**Mycobacterium tuberculosis mbtB (Phenyloxazoline synthase MbtB) [P9WQ63]**

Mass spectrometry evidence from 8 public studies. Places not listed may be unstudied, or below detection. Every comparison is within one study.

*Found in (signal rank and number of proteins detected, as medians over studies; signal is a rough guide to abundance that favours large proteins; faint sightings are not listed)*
* cultured cells	#940 of 2300 (6 studies, 140 to 1600)

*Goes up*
* cell pellets of Mycobacterium tuberculosis cultures; telaprevir vs untreated: 2.6-fold (n=3)
* cell pellets of Mycobacterium tuberculosis cultures; streptomycin and telaprevir vs streptomycin alone: 2.7-fold (n=3)

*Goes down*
* Mycobacterium tuberculosis H37Ra cells grown in 7H9 medium with OADC; corramycin (0.125x MIC, 5 d) vs DMSO: 1.7-fold (n=4)
* cell lysate of Mycobacterium tuberculosis clinical isolate S169 cultures; acid stress pH 4.5 vs pH 6.5: 6.4-fold (n=3)